Title: sbnC – Siderophore biosynthesis protein, IucC family, Staphylococcus aureus [A0A0H2XF13]

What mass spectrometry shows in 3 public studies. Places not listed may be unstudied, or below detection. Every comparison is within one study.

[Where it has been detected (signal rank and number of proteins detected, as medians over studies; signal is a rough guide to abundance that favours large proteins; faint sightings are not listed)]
cultured cells | #1000 of 1500 (1 study)

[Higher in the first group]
Staphylococcus aureus USA300 LAC wild-type cells grown in TSB; 500 µM 2,2-dipyridyl (6 h) vs untreated: 16× (n=3)
Staphylococcus aureus USA300 Lac (JE2) cells; 6 µM L15 (5 h) vs DMSO: 3.8× (n=4)

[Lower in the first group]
cells of Staphylococcus aureus USA300 LAC grown in TSB; 16 h vs 3 h of growth: 3.2× (n=4)